Title: wdr1, WD repeat-containing protein 1 in Xenopus tropicalis [Q6DIF4]

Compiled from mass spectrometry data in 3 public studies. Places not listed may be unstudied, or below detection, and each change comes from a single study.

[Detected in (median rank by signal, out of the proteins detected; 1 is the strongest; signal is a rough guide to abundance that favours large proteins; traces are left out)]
- embryo [#120 of 1900 (1 study)]
- toe tip [#140 of 2300 (1 study)]
- toe tip with claw [#140 of 2100 (1 study)]
- back skin [#160 of 2100 (1 study)]

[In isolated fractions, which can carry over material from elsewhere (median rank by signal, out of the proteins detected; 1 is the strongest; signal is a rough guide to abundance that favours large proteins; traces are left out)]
- skin, stratum corneum [#230 of 1200 (1 study)]